B'DELTA Serine/threonine protein phosphatase 2A 55 kDa regulatory subunit B' delta isoform, Arabidopsis thaliana

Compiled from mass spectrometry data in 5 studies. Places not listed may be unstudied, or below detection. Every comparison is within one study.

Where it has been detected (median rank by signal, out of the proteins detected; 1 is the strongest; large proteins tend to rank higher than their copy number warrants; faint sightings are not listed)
whole plant — #2900 of 10000 (1 study)
seedling — #3700 of 6300 (2 studies, 3300 to 4000)

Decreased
seeds of Arabidopsis thaliana accession Cvi-0 vs seeds of Arabidopsis thaliana accession Col-0; Cvi-0 vs Col-0, imbibed seeds, polysomal fraction: 4.1-fold (n=3)
seedlings of Arabidopsis thaliana Col-0; 150 mM NaCl for 2 days vs untreated, in Col-0: 3.8-fold (n=3)